# Chlorocebus sabaeus SNF8 (Vacuolar-sorting protein SNF8)

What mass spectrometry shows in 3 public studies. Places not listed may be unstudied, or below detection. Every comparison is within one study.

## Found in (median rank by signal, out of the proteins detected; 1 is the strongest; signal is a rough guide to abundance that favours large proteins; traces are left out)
* Vero E6 cells [rank 2700 of 6100 (1 study)]
* Vero E6 cells (Chlorocebus sabaeus with Severe acute respiratory syndrome coronavirus 2) [rank 2900 of 5300 (2 studies, 2600 to 3200)]
* COS-7 cells [rank 3900 of 7900 (1 study)]